**Homo sapiens Latent-transforming growth factor beta-binding protein 3 (LTBP3) [Q9NS15]**

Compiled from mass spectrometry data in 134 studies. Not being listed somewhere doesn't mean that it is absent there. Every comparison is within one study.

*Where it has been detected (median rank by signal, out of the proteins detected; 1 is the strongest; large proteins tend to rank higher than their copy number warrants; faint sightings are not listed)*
dentin — rank 62 of 120 (1 study)
inner annulus fibrosus — rank 400 of 970 (1 study)
epiretinal membrane — rank 490 of 1200 (1 study)
semen — rank 400 of 720 (1 study)
vitreous humor — rank 380 of 640 (1 study)
nucleus pulposus — rank 450 of 830 (1 study)
melanoma cells — rank 1300 of 7400 (1 study)
urine — rank 720 of 2100 (2 studies, 530 to 910)
aqueous humor — rank 540 of 1100 (3 studies, 230 to 660)
NP/inner annulus fibrosus — rank 520 of 990 (1 study)
ARPE-19 cells — rank 1700 of 8300 (1 study)
outer annulus fibrosus — rank 790 of 1500 (1 study)
gastric tumor stroma — rank 1000 of 1500 (1 study)
pancreatic tumor stroma — rank 1300 of 1900 (1 study)
TT cells — rank 2700 of 8100 (1 study)
tumor — rank 2500 of 6200 (1 study)
midbrain organoids — rank 2600 of 6300 (1 study)
pancreatic tumor — rank 3000 of 8200 (2 studies, 2800 to 3100)
D283 Med cells — rank 3300 of 9600 (1 study)
synovial membrane — rank 2800 of 7000 (1 study)
thoracic aorta — rank 2800 of 6800 (1 study)
valve interstitial cells — rank 3200 of 7600 (1 study)
iPSC-derived retinal pigment epithelium — rank 3200 of 7600 (1 study)
skull — rank 2400 of 4200 (2 studies, 1600 to 3200)
lentoid bodies — rank 3500 of 8700 (1 study)
aortic valve — rank 2300 of 3800 (1 study)
carotid atherosclerotic plaque — rank 2500 of 4400 (1 study)
endothelial colony forming cells — rank 3500 of 8300 (1 study)
blood outgrowth endothelial cells — rank 3600 of 8300 (1 study)
HLE-B3 cells — rank 2800 of 4600 (1 study)
LGG275 astrocytoma cells — rank 3100 of 5300 (1 study)
liver endothelial cells — rank 3900 of 8400 (1 study)
retinal pigment epithelium — rank 3600 of 7100 (1 study)
cardiac organoids — rank 3500 of 6600 (1 study)
astrocytes (Homo sapiens with Severe acute respiratory syndrome coronavirus 2) — rank 3200 of 5600 (1 study)
right atrium — rank 3100 of 5200 (1 study)
astrocytes (Homo sapiens with Human immunodeficiency virus 1 with Severe acute respiratory syndrome coronavirus 2) — rank 3300 of 5600 (1 study)
pancreatic neuroendocrine neoplasm — rank 3700 of 7000 (1 study)
pleura — rank 3300 of 5500 (1 study)
MRC-5 cells — rank 3500 of 5900 (1 study)
mesangial cells — rank 3800 of 6800 (1 study)
astrocytes — rank 3400 of 5600 (1 study)
BT-20 cells — rank 4200 of 8100 (1 study)
choroid plexus organoids — rank 3700 of 6300 (1 study)
SU.86.86 cells — rank 4200 of 7900 (1 study)
synovial fibroblasts — rank 3700 of 6000 (1 study)
BT-549 cells — rank 4200 of 7500 (1 study)
articular chondrocytes — rank 4200 of 7200 (1 study)
renal proximal tubular epithelial cells — rank 4300 of 7500 (1 study)
MD55A3 cells — rank 4400 of 7700 (1 study)
HUVEC — rank 4800 of 8900 (2 studies, 4400 to 5200)
aortic endothelial cells — rank 4700 of 8600 (1 study)
hepatic stellate cells — rank 4100 of 6400 (1 study)
renal proximal tubular epithelial cells (Homo sapiens with BK polyomavirus) — rank 4500 of 7500 (1 study)
MRC-5 cells (Homo sapiens with Simian adenovirus Y25 with Severe acute respiratory syndrome coronavirus 2) — rank 4000 of 5900 (1 study)
lung endothelial cells — rank 4900 of 8500 (1 study)
kidney endothelial cells — rank 4900 of 8500 (1 study)
mesenchymal stem cells — rank 4200 of 6300 (1 study)
brain endothelial cells — rank 4900 of 8500 (1 study)
MDA-MB-231 cells — rank 5200 of 9400 (1 study)
cardiac endothelial cells — rank 5000 of 8400 (1 study)
head and neck squamous cell carcinoma tumor — rank 5300 of 9200 (1 study)
lung — rank 5500 of 9800 (2 studies, 4900 to 6100)
H441 cells — rank 4900 of 7700 (2 studies, 4600 to 5300)
ovarian tumor — rank 5100 of 8100 (2 studies, 4600 to 5500)
A375 cells — rank 5400 of 9000 (1 study)
iPSC-derived astrocytes (Homo sapiens with JC polyomavirus) — rank 5000 of 7600 (1 study)
HCT116 cells — rank 5200 of 8000 (4 studies, 4700 to 5500)
kidney tubular epithelial cells — rank 5700 of 9200 (1 study)
colorectal tumor — rank 6100 of 10000 (1 study)
HT-1080 cells — rank 5600 of 8200 (1 study)
Merkel cell carcinoma xenograft tumor (Homo sapiens with Mus musculus) — rank 7200 of 11000 (1 study)
1321N1 cells — rank 7600 of 11000 (1 study)
MDA-MB-468 cells — rank 7600 of 11000 (1 study)

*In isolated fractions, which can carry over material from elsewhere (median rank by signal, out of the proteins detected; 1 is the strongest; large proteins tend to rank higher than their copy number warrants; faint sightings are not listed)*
RPE-1 cells, cell-derived extracellular matrix — rank 71 of 1200 (1 study)
iPSC-derived astrocytes, culture medium — rank 150 of 3100 (1 study)
PANC-1 cells, culture medium — rank 120 of 1600 (1 study)
HNSCC cell lines, culture medium — rank 210 of 3000 (1 study)
fibroblasts, culture medium — rank 140 of 1300 (1 study)
A549 cells, culture medium — rank 160 of 1400 (3 studies, 50 to 270)
HEK293 cells, culture medium — rank 240 of 2500 (1 study)
MDA-MB-231 cells, culture medium — rank 200 of 1700 (2 studies, 60 to 340)
SW1573 cells, culture medium — rank 170 of 970 (1 study)
MDA-MB-468 cells, culture medium — rank 280 of 2400 (1 study)
SUIT-2 cells, culture medium — rank 250 of 1900 (1 study)
NB-19 cells, culture medium — rank 210 of 750 (1 study)
dental pulp stem cells, culture medium — rank 370 of 2300 (1 study)
ASC52telo cells, extracellular vesicles — rank 490 of 3700 (1 study)
brain microvascular endothelial cells, extracellular vesicles (Homo sapiens with Escherichia coli) — rank 280 of 1200 (1 study)
HCT116 cells, culture medium — rank 430 of 2400 (2 studies, 190 to 670)
HS-5 cells, culture medium — rank 410 of 1900 (1 study)
HUVEC, culture medium — rank 560 of 3100 (1 study)
brain microvascular endothelial cells, extracellular vesicles — rank 500 of 2200 (2 studies, 370 to 630)
colorectal cancer cell lines, culture medium — rank 700 of 4100 (1 study)
BxPC-3 cells, culture medium — rank 570 of 2600 (1 study)
lung cancer cell lines, culture medium — rank 750 of 4100 (1 study)
cancer-associated fibroblasts, culture medium — rank 750 of 4100 (1 study)
SW480 cells, extracellular vesicles — rank 530 of 2000 (1 study)
stem cells from human exfoliated deciduous teeth, culture medium — rank 550 of 2100 (1 study)
mesenchymal stromal cells, extracellular vesicles — rank 610 of 2200 (1 study)
SW480 cells, culture medium — rank 800 of 3700 (2 studies, 320 to 1300)
MIA PaCa-2 cells, culture medium — rank 760 of 2600 (1 study)
pancreatic cancer cell lines, culture medium — rank 1000 of 4100 (1 study)

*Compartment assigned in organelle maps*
nucleus (UniProt gives secreted and extracellular space) — NCI-H1568 cells, NCI-H1975 cells, NCI-H2009 cells
peroxisome (UniProt gives secreted and extracellular space) — SGBS adipocytes
plasma membrane — A549 cells

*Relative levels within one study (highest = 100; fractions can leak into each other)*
central nervous system cancer cell lines 100, prostate cancer cell lines 88, upper aerodigestive tract cancer cell lines 82, pancreas cancer cell lines 73, down to haematopoietic and lymphoid cancer cell lines 24
HCC1569 cells 100, BT-549 cells 82, HCC1937 cells 75, HCC70 cells 54, down to LCC2 cells 22
HCC38 cells 100, SUM149PT cells 78, T47D cells 75, HCC1143 cells 71, down to HCC1419 cells 35
BT-549 cells 100, HCC1937 cells 86, SUM185PE cells 57, HCC2157 cells 42, down to HCC1599 cells 32
697 cells 100, MOLT-14 cells 88, RCH-ACV cells 65, ALL-PO cells 61, down to MOLT-3 cells 10
TT cells 100, SU.86.86 cells 37, COR-L24 cells 1, KYSE-270 cells 1

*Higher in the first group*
6 Gy irradiation (48 h) vs untreated, in PBRM1 knockout cells — human 1BR3-hTERT immortalized fibroblasts — 3.4× (n=2)
LIN28B siRNA vs non-targeting control siRNA — human Daoy medulloblastoma cells — 2.1× (n=3)
TGFB1 (10 ng/mL, 48 h) vs untreated — human HCCLM3 hepatocellular carcinoma cells — 7.9× (n=3)
non-peripartum cardiomyopathy vs healthy donors — left ventricular myocardium of adult women — 1.5× (n=4)
doxycycline-induced AFG3L2 E408Q vs uninduced (DMSO) — human HEK cells with inducible His-tagged AFG3L2 — 2.2× (n=5)
PHD2 and GSTP1 double knockout vs control — human HT29 colorectal cancer cells — 4.2× (n=3)
ionizing radiation-induced senescence vs proliferating cells — human hTERT RPE-1 retinal pigment epithelial cells — 2.8× (n=4)
10 mM FAC vs untreated — human Huh7 hepatoma cells — 2.1× (n=4)
10 mM FAC with copper vs untreated — human Huh7 hepatoma cells — 2× (n=4)
serum starvation (0.01% FBS, 1 day) vs complete medium — proliferative early-passage human IMR90 lung fibroblasts — 1.8× (n=3)
pro-fibrotic conditions (no bFGF, higher seeding density) vs control (bFGF) — decellularized extracellular matrix deposited by iPSC-derived cardiac fibroblasts — 2.8× (n=3)
pitavastatin (24 h) vs DMSO, in BRAF-inhibitor resistant cells — human K029A melanoma cells — 1.8× (n=3)
chronic BRAF-inhibitor resistant vs parental, both DMSO-treated — human K029A melanoma cells — 7.8× (n=3)
pitavastatin (24 h) vs DMSO, in LacZ-expressing cells — chronically BRAF-inhibitor adapted human K029A melanoma cells — 1.4× (n=3)
TGF-β1 (48 h) vs untreated — culture medium of human kidney PDGFRβ+ mesenchymal cells — 1.4× (n=3)
TGF-β1 (72 h) vs untreated — culture medium of human kidney PDGFRβ+ mesenchymal cells — 1.7× (n=3)
TGF-β1 (96 h) vs untreated — culture medium of human kidney PDGFRβ+ mesenchymal cells — 1.7× (n=3)
10 nM R1881 vs ethanol vehicle — human LNCaP cells grown in charcoal-stripped serum medium — 1.8× (n=3)
doxycycline-induced CTTN knockdown vs uninduced — Mel-167 circulating melanoma tumor cell line with doxycycline-inducible CTTN shRNA — 2× (n=3)
5 uM brequinar (24 h) vs DMSO — human PaTu-8902 pancreatic cancer cells — 1.6× (n=3)
500 nM brequinar (7 days) vs DMSO — human PaTu-8902 pancreatic cancer cells — 3.2× (n=3)
5 uM brequinar (7 days) vs DMSO — human PaTu-8902 pancreatic cancer cells — 2.8× (n=3)
day 18 vs day 0 of neuronal induction, 2D culture — human ReNcell neural stem cells differentiated into neurons — 2.8× (n=2)
day 18 vs day 0 of neuronal induction, 3D culture — human ReNcell neural stem cells differentiated into neurons — 1.5× (n=2)
differentiation for 10 days vs undifferentiated, wild type — human SH-SY5Y neuroblastoma cells — 7.3× (n=3)

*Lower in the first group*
vemurafenib (24 h) vs untreated — human A375 melanoma cells — 1.6× (n=3)
osteogenic induction for 14 days vs growth medium (day 0), control shRNA cells — human ASC/TERT1 adipose-derived mesenchymal stem cells carrying a control shRNA vector — 2.1× (n=3)
subarachnoid hemorrhage vs control — cerebrospinal fluid from human patients — 1.4× (n=4)
neoplastic parenchyma vs histologically healthy acinar parenchyma — microdissected parenchymal regions of pancreas from pancreatic ductal adenocarcinoma patients — 3.7× (n=9)
hypoxia (1% O2, 1 week) vs normoxia (21% O2) — human HEK293 wild-type cells — quantified only in Normoxia (n=3)
NCGC-6782 (1 µM, 24 h) vs DMSO — human HT-1080 cells — 3× (n=4)
iPSC 201B7 vs parental dermal fibroblasts — human induced pluripotent stem cells 201B7 vs human dermal fibroblasts HDF1388 in culture — quantified only in Fibroblasts (n=3)
pitavastatin plus GGPP vs pitavastatin alone, in BRAF-inhibitor resistant cells — human K029A melanoma cells — 2.2× (n=3)
palbociclib (7 days) vs DMSO — serum-free culture medium of human MDA-MB-231 breast cancer cells — 1.4× (n=3)
crenolanib vs PDGFB — conditioned medium of human pancreatic stellate cells — 1.6× (n=3)
12 h after enzymatic dissociation vs undissociated monolayer — human induced pluripotent stem cell-derived retinal pigment epithelium monolayers — 2.7× (n=3)
48 h after enzymatic dissociation vs undissociated monolayer — human induced pluripotent stem cell-derived retinal pigment epithelium monolayers — 1.7× (n=3)
palbociclib alone (enlarged) vs palbociclib plus Torin1 for 6 days — human RPE1 cells arrested in G1 with palbociclib — 1.6× (n=3)
enlarged cells vs contact-inhibited cells, both in palbociclib for 6 days — human RPE1 cells arrested in G1 with palbociclib — 2.7× (n=3)
rosiglitazone vs DMSO (8 days) — in vitro differentiated human SGBS adipocytes — 1.9× (n=3)
10 µM TBBPS vs DMSO (8 days) — in vitro differentiated human SGBS adipocytes — 1.7× (n=4)
10 µM TCBPS vs DMSO (8 days) — in vitro differentiated human SGBS adipocytes — 2.1× (n=4)
1 nM R1881 for 28 h vs DMSO — human VCaP prostate cancer cells after 2 days in hormone-deprived medium — 1.8× (n=3)

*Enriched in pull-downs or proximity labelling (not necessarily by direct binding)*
StcE E447D pull-down vs unenriched lysate — StcE E447D mucin pull-downs from human Capan-2 pancreatic cancer cell lysate vs human Capan-2 pancreatic cancer cell lysate — 6100× (n=3)
biotinylated glycoproteins vs non-biotinylated background, parental cells — culture medium of human 293T cells — 6.3× (n=4)
biotinylated glycoproteins vs non-biotinylated background, TECPR2 mutant cells — culture medium of human 293T cells — 45× (n=4)

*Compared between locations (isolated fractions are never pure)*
P1 subpopulation vs unfractionated bulk sEVs — Homo sapiens cardiac progenitor cells extracellular vesicles — 4.7× lower (n=4)
extracellular vesicle fraction vs soluble factor fraction — serum-free conditioned medium of human MRC5 lung fibroblasts — 5× lower (n=5)
stroma vs tumor epithelium — Homo sapiens — 7.7× higher (n=15)
subacromial bursa vs supraspinatus tendon — Homo sapiens — 2× lower (n=7)
fibroblast-like synoviocytes vs mesenchymal stromal cells — Homo sapiens — 2.2× higher (n=5)